## Plasmodium falciparum Nucleoside diphosphate kinase (PF3D7_1366500)

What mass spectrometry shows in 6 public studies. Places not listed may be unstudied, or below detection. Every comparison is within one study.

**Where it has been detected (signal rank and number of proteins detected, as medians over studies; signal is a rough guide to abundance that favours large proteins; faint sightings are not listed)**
- stage V gametocytes — #58 of 2300 (1 study)
- asexual blood stage (Plasmodium falciparum with Homo sapiens) — #310 of 5900 (1 study)
- cultured cells — #290 of 3800 (2 studies, 84 to 500)
- cultured cells (Plasmodium falciparum with Homo sapiens) — #460 of 2600 (1 study)
- gametocytes — #2200 of 4300 (1 study)

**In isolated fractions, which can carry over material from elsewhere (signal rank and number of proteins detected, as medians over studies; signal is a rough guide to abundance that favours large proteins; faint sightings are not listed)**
- gametocytes, 25-35% sucrose fraction — #130 of 1600 (1 study)
- gametocytes, 45-60% sucrose fraction — #330 of 1700 (1 study)
- gametocytes, 35-45% sucrose fraction — #330 of 1700 (1 study)